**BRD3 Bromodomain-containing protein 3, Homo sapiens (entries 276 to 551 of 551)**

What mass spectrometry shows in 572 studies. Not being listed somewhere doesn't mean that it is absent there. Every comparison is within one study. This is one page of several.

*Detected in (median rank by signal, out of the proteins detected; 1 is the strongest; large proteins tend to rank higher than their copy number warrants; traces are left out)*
- U2OS cells | #4000 of 7500 (6 studies, 2400 to 4800)
- AC16 cells (Homo sapiens with Severe acute respiratory syndrome coronavirus 2) | #3000 of 4400 (1 study)
- SU.86.86 cells | #4100 of 7900 (1 study)
- JeKo-1 cells | #3400 of 5500 (1 study)
- GAMG cells | #3900 of 7000 (2 studies, 3500 to 4300)
- MDA-MB-231 cells | #3800 of 6600 (11 studies, middle half 2900 to 4100)
- MDA-MB-468 cells | #3800 of 6700 (3 studies, 3300 to 4000)
- HFFF2 cells | #3800 of 6700 (1 study)
- TT cells | #4200 of 8100 (1 study)
- K562 cells | #4000 of 7200 (12 studies, middle half 3000 to 4400)
- HBEC3-KT cells | #3200 of 4600 (1 study)
- Ewing sarcoma xenograft tumors (Homo sapiens with Mus musculus) | #3500 of 5600 (1 study)
- head and neck squamous cell carcinoma tumor | #4500 of 9200 (1 study)
- T2 cells | #3200 of 4700 (1 study)
- LNCaP cells | #3800 of 6500 (4 studies, 1800 to 4500)
- AMO-1 cells | #3400 of 5300 (1 study)
- 1BR3-hTERT cells | #4100 of 7400 (1 study)
- kidney endothelial cells | #4400 of 8500 (1 study)
- ovarian tumor | #4100 of 7300 (1 study)
- fibroblasts | #4100 of 7300 (3 studies, 3600 to 4400)
- tumor | #3800 of 6200 (1 study)
- KM12SM cells | #3900 of 6700 (1 study)
- SK-N-BE(2)-C cells | #3300 of 4700 (1 study)
- fibroblasts (Homo sapiens with Murine respirovirus) | #4100 of 7300 (1 study)
- SW1463 cells | #4400 of 8600 (1 study)
- dermal fibroblasts | #3800 of 6200 (2 studies, 3200 to 4300)
- astrocytes | #3600 of 5600 (1 study)
- fibroblasts (Homo sapiens with human cytomegalovirus) | #3900 of 6600 (1 study)
- cancer cell lines | #4000 of 6900 (2 studies)
- osteoblasts | #4100 of 7100 (1 study)
- aortic endothelial cells | #4500 of 8600 (1 study)
- lung | #4800 of 9800 (2 studies, 4100 to 5500)
- lung endothelial cells | #4500 of 8500 (1 study)
- MM.1S cells | #3900 of 6400 (4 studies, 2700 to 4200)
- THP-1 macrophages | #3900 of 6300 (2 studies, 3600 to 4200)
- SW1990 cells | #4100 of 7000 (1 study)
- mesenchymal stem cells | #4100 of 6900 (2 studies, 3800 to 4300)
- SW480 cells | #4200 of 7400 (6 studies, 2700 to 5500)
- A673 cells | #3900 of 6300 (1 study)
- KM12C cells | #4100 of 6800 (1 study)
- pancreatic neuroendocrine neoplasm | #4100 of 7000 (1 study)
- articular chondrocytes | #4200 of 7200 (1 study)
- EBC-1 cells | #4200 of 7100 (1 study)
- MCF10A cells | #4000 of 6300 (5 studies, 2000 to 5000)
- bone marrow mesenchymal stem cells | #4200 of 7100 (1 study)
- SK-BR-3 cells | #3700 of 5600 (1 study)
- THP-1 macrophages (Homo sapiens with Vaccinia virus) | #4300 of 7200 (1 study)
- KM12L4a cells | #3800 of 5600 (1 study)
- cardiac organoids | #4100 of 6600 (1 study)
- LS180 cells | #5300 of 11000 (1 study)
- A549-hACE2 cells (Homo sapiens with Severe acute respiratory syndrome coronavirus 2) | #4200 of 6700 (1 study)
- H441 cells | #4500 of 7700 (2 studies, 4300 to 4600)
- AC16 cells | #4100 of 6500 (2 studies, 3800 to 4300)
- SK-MEL-2 cells | #4100 of 6600 (1 study)
- HCCLM3 cells | #3900 of 5800 (1 study)
- HCT116 cells | #4800 of 8800 (4 studies, 4000 to 6000)
- LP-1 cells | #4600 of 8100 (1 study)
- MD55A3 cells | #4500 of 7700 (1 study)
- A549-hACE2 cells | #4200 of 6700 (1 study)
- HaCaT cells (Homo sapiens with Human alphaherpesvirus 1) | #4000 of 5800 (1 study)
- HFFF2 cells (Homo sapiens with Human betaherpesvirus 5) | #4400 of 6800 (1 study)
- DLD-1 cells | #5100 of 9300 (2 studies, 4400 to 5900)
- SW620 cells | #4400 of 6800 (3 studies, 3900 to 4400)
- liver endothelial cells | #4900 of 8400 (1 study)
- pericytes (Homo sapiens with Severe acute respiratory syndrome coronavirus 2) | #4300 of 6500 (1 study)
- liver metastasis | #4500 of 7000 (1 study)
- cholangiocytes | #4700 of 7500 (1 study)
- COR-L24 cells | #5000 of 8500 (1 study)
- renal proximal tubular epithelial cells | #4700 of 7500 (1 study)
- colon organoids | #4700 of 7500 (1 study)
- urothelial cells | #4800 of 7500 (1 study)
- lung tumor | #4600 of 6800 (2 studies, 4500 to 4700)
- renal proximal tubular epithelial cells (Homo sapiens with BK polyomavirus) | #4800 of 7500 (1 study)
- lymphoma cell lines | #5400 of 9100 (1 study)
- urothelial cells (Homo sapiens with BK polyomavirus) | #4900 of 7500 (1 study)
- white matter | #4700 of 6900 (1 study)
- cardiac endothelial cells | #5200 of 8400 (1 study)
- blood outgrowth endothelial cells | #5200 of 8300 (1 study)
- OPM-2 cells | #5200 of 8100 (1 study)
- WM239A cells | #4900 of 7200 (1 study)
- prefrontal cortex | #5400 of 8500 (1 study)
- cultured cancer cells | #5400 of 8300 (1 study)
- SNU-C5 cells | #5400 of 8000 (1 study)
- kidney tubular epithelial cells | #5800 of 9200 (1 study)
- SNU-C5 cells (Homo sapiens with Escherichia coli) | #5800 of 9100 (1 study)
- PANC-1 cells | #5800 of 8600 (1 study)

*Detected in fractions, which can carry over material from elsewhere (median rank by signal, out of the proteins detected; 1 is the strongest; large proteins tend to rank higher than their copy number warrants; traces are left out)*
- Huh7 cells, nucleus | #400 of 4200 (1 study)
- HAP1 cells, nucleus | #410 of 2400 (1 study)
- REH cells, nucleus | #380 of 1400 (1 study)
- KBM-7 cells, chromatin | #590 of 3200 (1 study)
- KU812 cells, RNA-binding proteome | #390 of 1400 (1 study)
- kidney organoids, cellular fraction | #680 of 4100 (1 study)
- RPE1 cells, chromatin | #730 of 4600 (1 study)
- HEK293 cells, chromatin | #880 of 4500 (1 study)
- HEK293T cells, REEP5-positive ER membrane vesicles | #900 of 3700 (1 study)
- BEAS-2B cells, nucleus | #940 of 3600 (1 study)
- kidney organoids, extracellular matrix | #940 of 3500 (1 study)
- HEK293T cells, microsomes | #1700 of 6400 (1 study)

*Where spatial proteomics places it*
- nucleus | NCI-H1568 cells, NCI-H1975 cells, NCI-H2009 cells, U2OS cells, HEK293 cells, iNeurons
- chromatin | U2OS cells, THP-1 cells, CFBE41o- cells, A549 cells

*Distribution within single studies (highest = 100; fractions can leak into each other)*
- autonomic ganglia cancer cell lines 100, liver cancer cell lines 70, urinary tract cancer cells 69, esophagus cancer cell lines 69, down to pleura cancer cell lines 33
- HCC1187 cells 100, MCF7 cells 79, BT-549 cells 61, HCC1569 cells 60, down to SK-BR-3 cells 46
- HCC1419 cells 100, MCF7 cells 82, CAL-51 cells 70, SUM149PT cells 69, down to HCC38 cells 47
- SUM185PE cells 100, HCC2157 cells 72, HCC1599 cells 63, HCC1937 cells 50, down to MDA-MB-231 cells 37
- embryoid bodies 100, induced pluripotent stem cells 78, foreskin fibroblasts 26
- induced pluripotent stem cells 100, HT-29 cells 54, RKO cells 49
- embryoid bodies 100, embryonic stem cells 84, foreskin fibroblasts 49
- embryonic stem cells 100, embryoid bodies 87, foreskin fibroblasts 52
- SKM-1 cells 100, Kasumi-1 cells 87, NB4 cells 87, OCI-AML2 cells 86, down to SD-1 cells 32
- induced pluripotent stem cells 100, HUVEC 19, iPSC-derived endothelial cells 7
- SNU-182 cells 100, HuH-6 cells 72, HuH-1 cells 56, PLC/PRF/5 cells 44, down to SNU-387 cells 4
- SK-MEL-147 cells 100, BLM cells 87, NCI-H1975 cells 84, K562 cells 78, down to A431 cells 42
- MIA PaCa-2 cells 100, HPAC cells 89, Panc 10.05 cells 78, SW1990 cells 45, down to PANC-1 cells 10
- SNU-182 cells 100, Huh-6 cells 72, HuH-1 cells 56, PLC/PRF/5 cells 44, down to SNU-387 cells 4
- GIN8 cells 100, astrocytes 54, GIN28 cells 50, GIN31 cells 27
- fractions of neural stem cells: nucleus 100, whole 9, cytosol 3
- NOMO-1 cells 100, MOLM-16 cells 87, K562 cells 48

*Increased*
- ITM2B knockdown vs control, in migrasomes purified from human 786-O renal carcinoma cells: 1.6x (n=3)
- 3D culture vs 2D adherent culture, control shGFP cells, in human A673 Ewing sarcoma cells: 1.8x (n=3)
- SARS-CoV-2 infection vs mock, in primary human brain astrocytes cultured from healthy cortical tissue: 1.4x (n=3)
- HIV-1 and SARS-CoV-2 co-infection vs mock, in primary human brain astrocytes cultured from healthy cortical tissue: 1.6x (n=3)
- 3D culture vs 2D culture, in human C3A hepatocellular carcinoma cells: 1.6x (n=3)
- Torin vs DMSO, in cultured human cells (FamC set): 1.3x (n=4)
- 14 days of differentiation (PBS) vs undifferentiated, in human neural stem cells differentiated in culture for 14 days vs human neural stem cells in culture: 1.5x (n=3)
- neoplastic parenchyma vs histologically healthy acinar parenchyma, in microdissected parenchymal regions of pancreas from pancreatic ductal adenocarcinoma patients: 2.4x (n=9)
- sodium butyrate (0.5 mM, 5 days) vs undifferentiated, in human HL-60 clone 15 cells: 1.6x (n=4)
- sodium butyrate plus IL-5 (5 days) vs undifferentiated, in human HL-60 clone 15 cells: 1.6x (n=4)
- 50 µM mitragynine (24 h) vs DMSO vehicle, in human HT-29 colorectal adenocarcinoma cells: 1.6x (n=5)
- iPSC 201B7 vs parental dermal fibroblasts, in human induced pluripotent stem cells 201B7 vs human dermal fibroblasts HDF1388 in culture: 4.8x (n=3)
- day 7 of neuronal differentiation vs undifferentiated iPSCs, in human KOLF2.1J iPSCs differentiated into neurons in culture: 1.5x (n=5)
- day 5 vs day 3 of doxycycline-induced NGN3 differentiation, in human NGN3-inducible iPSC-derived neurons (NGN3m line) differentiated in culture: 1.8x (n=3)
- day 4 of differentiation vs day 0 iPSCs, in human Ff-I01 iPSCs differentiated into hepatocyte-like cells in 2D culture: 1.4x (n=2)
- day 7 of differentiation vs day 0 iPSCs, in human Ff-I01 iPSCs differentiated into hepatocyte-like cells in 2D culture: 1.6x (n=3)
- day 9 of differentiation vs day 0 iPSCs, in human Ff-I01 iPSCs differentiated into hepatocyte-like cells in 2D culture: 1.3x (n=3)
- activation for 6 h vs unstimulated, in human Jurkat T cells: 1.7x (n=3)
- differentiation day 2 (48 h) vs proliferating myoblasts (day -1), in immortalized human KM155C25 skeletal muscle satellite cells: 1.4x (n=3)
- differentiation day 3 (72 h) vs proliferating myoblasts (day -1), in immortalized human KM155C25 skeletal muscle satellite cells: 1.3x (n=3)
- day 15 of differentiation vs day 0, wild type, in human LUHMES cells differentiated towards neurons in culture: 1.8x (n=3)
- large cell neuroendocrine carcinoma vs adenocarcinoma, in early-stage non-small cell lung cancer tumours: 1.6x (n=10)
- co-culture with neural progenitor cells vs spheroids alone, in human MCF-7 breast cancer cells FACS-sorted from 3D spheroids: 2.9x (n=4)
- tamoxifen-resistant (TAMR) vs parental, both serum-starved and unstimulated, in human MCF7 breast cancer cells: 1.6x (n=3)
- tamoxifen-resistant (TAMR) cells with 4-hydroxytamoxifen vs parental cells in normal medium, in human MCF7 breast cancer cells: 1.7x (n=3)
- TA shRNA knockdown vs wild type (10 days), in human MKL-1 Merkel cell carcinoma cells: 1.6x (n=3)
- DOT1L inhibitor vs DMSO, in human OCI-Ly8 diffuse large B cell lymphoma cells: 1.5x (n=4)
- EZH2 inhibitor vs DMSO, in human OCI-Ly8 diffuse large B cell lymphoma cells: 1.6x (n=4)
- 500 nM decitabine vs untreated, in human SKOV3-IP1 ovarian cancer cells: 1.9x (n=3)

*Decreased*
- 5 nM SIM1-Me (4 h) vs DMSO, in human 22Rv1 prostate cancer cells: 1.7x (n=5)
- 22Rv1 prostate cancer cells vs benign RWPE-1 cells, both in MEM, in human 22Rv1 prostate cancer cells vs human RWPE-1 benign prostate epithelial cells: 2.6x (n=3)
- thalidomide-degrader-resistant vs parental, in human A1847 ovarian cancer cells: 2.2x (n=4)
- CR-1-31-B (10 nM, 36 h) vs DMSO, in human A375 melanoma cells: 2.6x (n=4)
- CR-1-31-B (10 nM, 36 h) vs DMSO, in BRAF-inhibitor-resistant human A375R melanoma cells selected with PLX4032: 2.3x (n=4)
- tubercidin vs DMSO, SARS-CoV infected, in human A549-ACE2 cells: quantified only in SARS-CoV DMSO (n=4)
- EBV infection (2 days) vs uninfected, in primary B cells isolated from human peripheral blood and cultured: 1.6x (n=3)
- EBV infection (4 days) vs uninfected, in primary B cells isolated from human peripheral blood and cultured: 1.6x (n=3)
- EBV infection (7 days) vs uninfected, in primary B cells isolated from human peripheral blood and cultured: 1.7x (n=3)
- EBV infection (14 days) vs uninfected, in primary B cells isolated from human peripheral blood and cultured: 1.9x (n=3)
- EBV infection (28 days) vs uninfected, in primary B cells isolated from human peripheral blood and cultured: 1.9x (n=3)
- day 120 vs day 0 of differentiation, in human cerebral organoids derived from stem cells: 1.9x (n=4)
- differentiated cells vs stem cells, in differentiated epithelial cells of human colon organoids grown in vitro vs stem cells of human colon organoids grown in vitro: 1.9x (n=3)
- 1% O2 vs 20% O2 for 7 days, in primary human coronary artery endothelial cells cultured for 7 days: quantified only in 20% O2 (n=5)
- cortical organoids (BrainPhys medium) vs undifferentiated iPSCs, in 10-week cortical organoids differentiated from human induced pluripotent stem cells vs human induced pluripotent stem cells (UCLiOO017-A-1 line): 3.3x (n=3)
- 120 days of differentiation vs undifferentiated stem cells, in human neocortex-derived neuroepithelial stem cell cultures: 4.8x (n=2)
- rosiglitazone vs solvent control, in adipocytes differentiated in culture from stromal vascular fraction cells of human subcutaneous adipose tissue: 2x (n=7)
- IFNα2a vs untreated, in USP18 knockout, in human HAP1 cells: quantified only in KO (n=3)
- NDUFS2 knockout vs wild type, in human HEK293T cells: 2.9x (n=3)
- MG132 vs DMSO in cysteine-free medium, in human HEK293T cells: 1.5x (n=4)
- narciclasine (24 h) vs DMSO, in human HMC3 microglial cells: 1.8x (n=3)
- PLD3 knockout vs wild type, in human HMC3 microglia cells: 1.6x (n=3)
- CD44 siRNA knockdown vs control, in human Hs578T breast cancer cells: 1.4x (n=3)
- dengue virus 2 infection vs mock, in empty-vector control cells, in human Huh7.5 hepatoma cells transduced with lentivirus: 1.6x (n=5)
- replicative senescent vs proliferative, both ATP-supplemented, in NP-40-soluble fraction of human IMR90 lung fibroblasts: 1.5x (n=4)
- replicative senescent vs proliferative, in total lysate of human IMR90 lung fibroblasts: 1.5x (n=4)
- Inflachromene (5 days) vs untreated, in proliferative early-passage human IMR90 lung fibroblasts: 2.5x (n=3)
- serum starvation (0.01% FBS, 1 day) vs complete medium, in proliferative early-passage human IMR90 lung fibroblasts: 1.7x (n=3)
- day 1 vs day 0 of neuronal differentiation, in H9 human embryonic stem cells differentiating into induced neurons by NGN2 induction: 1.7x (n=2)
- day 2 vs day 0 of neuronal differentiation, in H9 human embryonic stem cells differentiating into induced neurons by NGN2 induction: 1.8x (n=2)
- day 4 vs day 0 of neuronal differentiation, in H9 human embryonic stem cells differentiating into induced neurons by NGN2 induction: 1.6x (n=2)
- day 6 vs day 0 of neuronal differentiation, in H9 human embryonic stem cells differentiating into induced neurons by NGN2 induction: 1.3x (n=2); this study has 2 more such comparisons
- day 14 of neuronal induction vs undifferentiated iPSCs, in human iPSC-derived cells carrying doxycycline-inducible NGN2, cultured feeder-free: 1.8x (n=3)
- pro-fibrotic conditions (no bFGF, higher seeding density) vs control (bFGF), in decellularized extracellular matrix deposited by iPSC-derived cardiac fibroblasts: 3.1x (n=3)
- day 60 vs day 5 of maturation, wild type, in human iPSC-derived cardiomyocytes: 6.2x (n=3)
- day 60 vs day 5 of maturation, cTnC D65A mutant, in human iPSC-derived cardiomyocytes: 2.4x (n=3)
- iPSC-derived endothelial cells (day 21) vs undifferentiated iPSCs, in human iPSC-derived endothelial cells vs human induced pluripotent stem cells: 14x (n=3)
- day 17 of differentiation vs day 0, in human induced pluripotent stem cells differentiated into keratinocytes in culture: 1.8x (n=5)
- day 1 vs day 0 of doxycycline-induced NGN3 differentiation, in human NGN3-inducible iPSC-derived neurons (NGN3m line) differentiated in culture: 1.8x (n=3)
- day 3 vs day 0 of doxycycline-induced NGN3 differentiation, in human NGN3-inducible iPSC-derived neurons (NGN3m line) differentiated in culture: 2.2x (n=3)
- H1N1 (MOI 5, 48 h) vs mock infection, in human iPSC-derived (KOLF2.1J) neurons differentiated for 21 days: 1.7x (n=3)
- H1N1 (MOI 5, 5 days) vs mock infection, in human iPSC-derived (KOLF2.1J) neurons differentiated for 21 days: 1.9x (n=3)
- day 13 of differentiation vs day 0 iPSCs, in human Ff-I01 iPSCs differentiated into hepatocyte-like cells in 2D culture: 1.5x (n=3)
- day 17 of differentiation vs day 0 iPSCs, in human Ff-I01 iPSCs differentiated into hepatocyte-like cells in 2D culture: 1.4x (n=2)
- day 21 of differentiation vs day 0 iPSCs, in human Ff-I01 iPSCs differentiated into hepatocyte-like cells in 2D culture: 2.1x (n=3)
- heat shock (0 h recovery) vs mock shock, in NP-40-soluble proteins of human K562 cells: 1.4x (n=3)
- hepatocellular carcinoma vs intrahepatic cholangiocarcinoma on normal liver, in fresh-frozen tumour tissue from patients with liver or bile duct cancers: 4.5x (n=6)
- LNCaP prostate cancer cells vs benign RWPE-1 cells, both in MEM, in human LNCaP prostate cancer cells vs human RWPE-1 benign prostate epithelial cells: 2.2x (n=3)
- 10 nM R1881 vs ethanol vehicle, in human LNCaP cells grown in charcoal-stripped serum medium: 2x (n=3)
- TGF-β1 (10 days) vs untreated, in human MCF10A cells: 1.3x (n=2)
- STARD7 shRNA knockdown vs control shRNA, in human MCF7 breast cancer cells: 1.9x (n=3)
- palbociclib (7 days) vs DMSO, in serum-containing medium, in human MDA-MB-231 breast cancer cells: 1.9x (n=2)
- palbociclib (7 days) vs DMSO, serum-free medium for the last 24 h, in human MDA-MB-231 breast cancer cells: 2x (n=3)
- actinomycin D (18 h) vs untreated, in human MDA-MB-231 breast cancer cells: 1.7x (n=5)
- TR-57 (150 nM, 48 h) vs DMSO vehicle, in human MDA-MB-231 triple-negative breast cancer cells: 1.6x (n=11)
- radioresistant vs parental (radiosensitive), in human MDA-MB-231 triple-negative breast cancer cells: 3.1x (n=3)
- PROTAC 43 pretreatment vs DMSO pretreatment, both followed by a1dj (10 nM, 2 h), in human MV4-11 leukemia cells: 11x (n=4)
- IGF1 supplementation vs none, day 5 of differentiation, in primary human myotubes differentiated in culture from skeletal muscle myoblasts in serum-free medium: 1.6x (n=4)
- IGF1 supplementation vs none, day 10 of differentiation, in primary human myotubes differentiated in culture from skeletal muscle myoblasts in serum-free medium: 2.1x (n=4)
- day 10 vs day 1 of differentiation, with IGF1, in primary human myotubes differentiated in culture from skeletal muscle myoblasts in serum-free medium: 2.3x (n=4)
- doxycycline-induced CDS2 knockout vs DMSO vehicle, in human OMM2.5 uveal melanoma cells expressing Cas9 with a doxycycline-inducible CDS2 sgRNA: 1.6x (n=3)
- day 59 duct-like organoids vs day 13 pancreatic progenitors, in pancreatic cells differentiated in vitro from human embryonic stem cell line HUES8: 1.8x (n=3)
- 5 uM brequinar (7 days) vs DMSO, in human PaTu-8902 pancreatic cancer cells: 1.6x (n=3)
- PC3 prostate cancer cells vs benign RWPE-1 cells, both in MEM, in human PC3 prostate cancer cells vs human RWPE-1 benign prostate epithelial cells: 2.1x (n=3)
- hypoxia (1% O2, 24 h) vs normoxia (20% O2, 24 h), in primary proximal tubular epithelial cells cultured from human kidney: 1.7x (n=3)
- day 18 vs day 0 of neuronal induction, 2D culture, in human ReNcell neural stem cells differentiated into neurons: 1.5x (n=2)
- day 18 vs day 0 of neuronal induction, 3D culture, in human ReNcell neural stem cells differentiated into neurons: 1.5x (n=2)
- 12 h after enzymatic dissociation vs undissociated monolayer, in human induced pluripotent stem cell-derived retinal pigment epithelium monolayers: 1.4x (n=3)
- palbociclib 6 days vs 2 days, in human RPE1 cells arrested in G1 with palbociclib: 1.4x (n=3)
- palbociclib alone (enlarged) vs palbociclib plus Torin1 for 6 days, in human RPE1 cells arrested in G1 with palbociclib: 2.1x (n=3)
- enlarged cells vs contact-inhibited cells, both in palbociclib for 6 days, in human RPE1 cells arrested in G1 with palbociclib: 1.9x (n=3)
- FT671 vs DMSO, undifferentiated, in human SH-SY5Y neuroblastoma cells: 1.8x (n=3)
- retinoic acid in 10% FBS for 6 days vs undifferentiated, in human SH-SY5Y neuroblastoma cells: 1.5x (n=3)
- differentiation for 10 days vs undifferentiated, wild type, in human SH-SY5Y neuroblastoma cells: 2.1x (n=3)
- 10-fold excess cysteine vs complete medium (24 h), in human SKBR3 cells: 1.5x (n=3)
- VZV infection (48 h) vs uninfected, in human SK-N-BE2 neuroblastoma cells: 1.7x (n=12)
- Semliki Forest virus infection vs mock, in human THP-1 cells: 2.3x (n=4)
- PMA-differentiated M0 macrophages vs undifferentiated THP-1 monocytes, in PMA-differentiated human THP-1 macrophages vs human THP-1 cells: 4.1x (n=3)
- temozolomide for 21 days vs untreated, in human U251 glioblastoma cells under continuous temozolomide treatment: 1.5x (n=5)
- 32 °C vs 37 °C in non-silencing control cells, in human U-2 OS osteosarcoma cells: quantified only in control 37 °C (n=4)
- aging vs control, in human WI-38 fibroblast cells: 2.4x

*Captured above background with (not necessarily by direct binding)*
- BirA*-ARGLU1 pull-down vs BirA* alone, both vehicle-treated, in BioID streptavidin pull-downs of BirA*-ARGLU1 from human Flp-In T-REx 293 cells vs streptavidin pull-downs of BirA* control from human Flp-In T-REx 293 cells: quantified only in ARGLU1 vehicle (n=2)
- EHMT2-BirA*Flag pull-down vs BirA*Flag alone, in streptavidin pull-downs from human HEK293 cells: 5.7x (n=3)
- tLT330-BirA*Flag pull-down vs BirA*Flag alone, in streptavidin pull-downs from human HEK293 cells: 3.7x (n=3)
- Flag-YTHDC1 pull-down vs empty vector pull-down, in anti-FLAG pull-downs from human HEK293T cells: 3.6x (n=3)
- MMH2-Biotin probe pull-down vs DMSO, in streptavidin pull-downs from K562 cell lysate: 26x (n=4)
- His6-Max pull-down vs His6-GFP control pull-down, in His6-tagged bait pull-downs on m-IMAC columns from human MCF-7 cell lysate: 3.8x (n=3, technical repeats)
- SUMO2/3 pull-down vs IgG control pull-down, vehicle-treated, in RIME chromatin pull-downs from human VCaP cells: 14x (n=3)

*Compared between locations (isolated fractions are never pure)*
- blood outgrowth endothelial cells vs umbilical vein endothelial cells, both untreated, in Homo sapiens: 2.3x lower (n=3)
- nucleus vs cytosol, resting cells, in Homo sapiens CD4+ T cells: 5.2x higher (n=3)
- nucleus vs cytoplasm in mock-infected cells, in Homo sapiens cultured cells: 460x higher (n=4)
- fibroblasts vs iPSCs, in Homo sapiens: 3x lower (n=3)
- foreskin fibroblasts vs H9 embryonic stem cells, in Homo sapiens: 1.6x lower (n=3)
- foreskin fibroblasts vs HS980 embryonic stem cells, in Homo sapiens: 1.9x lower (n=3)
- nuclear fraction vs cytoplasmic fraction, in Homo sapiens HEK293F cells: 8x higher (n=4)
- HepG2 cells vs PH5CH hepatocytes, in Homo sapiens: 2.3x higher (n=3)
- HT-29 cells vs iPSCs, in Homo sapiens: 1.9x lower (n=3)
- HUVECs vs iPSCs, in Homo sapiens: 4.9x lower (n=3)
- neurites vs somata, wild-type ZNF804A, in Homo sapiens iPSC-derived cortical neurons: 3.3x lower (n=5)
- CD44-negative GLAST-negative oligodendrocyte-like cells vs CD44-positive GLAST-positive astrocyte-like cells, in sorted cells of the IDH1-mutant astrocytoma-derived line LGG275 after growth factor withdrawal: 2.1x higher (n=3)
- nucleus vs whole cell input, in human neural stem cells: 11x higher (n=4)
- nucleus vs cytosol, in human neural stem cells: 31x higher (n=4)
- RKO cells vs iPSCs, in Homo sapiens: 2x lower (n=3)

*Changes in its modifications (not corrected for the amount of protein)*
- K304 acetylation (Q15059): HDAC3 knockout with catalytically inactive HDAC3 vs wild type, in human HAP1 cells: 1.6x higher (n=3)
- K304 acetylation (Q15059): KANSL2 knockout vs wild type, in human JJN3 multiple myeloma cells: 1.5x lower (n=4)
- K657 acetylation (Q15059): KANSL2 knockout vs wild type, in human JJN3 multiple myeloma cells: 1.4x lower (n=4)
- K683 acetylation (Q15059): MS-275 (3 µM, 24 h) vs untreated, in human HAP1 cells: 1.4x higher (n=3)
- K690 acetylation (Q15059): HDAC3 knockout with catalytically inactive HDAC3 vs wild type, in human HAP1 cells: 1.5x higher (n=3)
- S263 phosphorylation (Q15059): CT45 siRNA vs control siRNA, untreated, in human 59M ovarian cancer cells: 1.9x lower (n=4)
- S263 phosphorylation (Q15059): CT45 siRNA vs control siRNA, carboplatin, in human 59M ovarian cancer cells: 2.1x lower (n=4)
- S263 phosphorylation (Q15059): vincristine vs untreated, in human BE(2)-C MYCN-amplified neuroblastoma cells: 2.2x lower (n=3)
- S263 phosphorylation (Q15059): 10% serum (10 min) vs untreated, in human cardiac myocytes (HCM) in culture: 1.9x lower (n=4)
- S263 phosphorylation (Q15059): cisplatin for 24 h vs untreated, V5-CT45 cells, in human OVCAR5 ovarian cancer cells: 1.5x lower (n=4)
- S263 phosphorylation (Q15059): USP7 inhibitor (4 h) vs untreated, in human retinal pigment epithelial cells: 1.3x lower (n=2)
- S263 phosphorylation (Q15059): okadaic acid vs untreated, in human retinal pigment epithelial cells: 1.5x lower (n=3)
- S263 phosphorylation (Q15059): DYRK1B-SFB overexpression (doxycycline, 36 h) vs DYRK1B control line, in human RPE1 epithelial cells: 2x lower (n=2)
- S263 phosphorylation (Q15059): 2 µM rosiglitazone vs solvent control, in differentiated human SGBS adipocytes at day 12: 1.7x lower (n=4)
- S263 phosphorylation (Q15059): 4 days vs 0 min of differentiation, in human pluripotent stem cells differentiating into cerebral organoids: 1.4x higher (n=4)
- S263 phosphorylation (Q15059): LB-100 (4 µM, 12 h) vs untreated, in human SW-480 colorectal adenocarcinoma cells: 1.8x lower (n=4)
- S281 phosphorylation (Q15059): hypoxia and glucose deprivation vs normoxia and glucose-replete, in human 5637 bladder cancer cells: 1.9x higher (n=3)
- S281 phosphorylation (Q15059): SCF (8 min) vs untreated, in human skin-derived mast cells cultured from skin: quantified only in SCF 8 min (n=3)
- S281 phosphorylation (Q15059): SCF (30 min) vs untreated, in human skin-derived mast cells cultured from skin: quantified only in SCF 30 min (n=3)
- S281 phosphorylation (Q15059): SCF (8 min) vs untreated, in human skin-derived mast cells cultured from foreskin tissue: quantified only in SCF 8 min (n=3)
- S281 phosphorylation (Q15059): SCF (30 min) vs untreated, in human skin-derived mast cells cultured from foreskin tissue: quantified only in SCF 30 min (n=3)
- S542 phosphorylation (Q15059): Prostetin (250 nM, 1 h) vs DMSO, both stimulated with bFGF, in human D425 medulloblastoma cells: 1.9x lower (n=3)
- S542 phosphorylation (Q15059): 4 days vs 0 min of differentiation, in human pluripotent stem cells differentiating into cerebral organoids: 1.8x higher (n=4)
- S558 phosphorylation (Q15059): USP7 inhibitor (2 h) vs untreated, in human retinal pigment epithelial cells: 1.5x higher (n=3)
- S563 phosphorylation (Q15059): overnight delay vs direct processing, both snap-frozen, in mononuclear cells from acute myeloid leukemia patient blood, snap-frozen: 3.9x lower (n=2)
- T15 phosphorylation (Q15059): 10% serum (10 min) vs untreated, in human HaCaT cells: 5.5x higher (n=4)
- T15 phosphorylation (Q15059): 10% serum (10 min) vs untreated, in human ML-1 cells: 8.2x higher (n=4)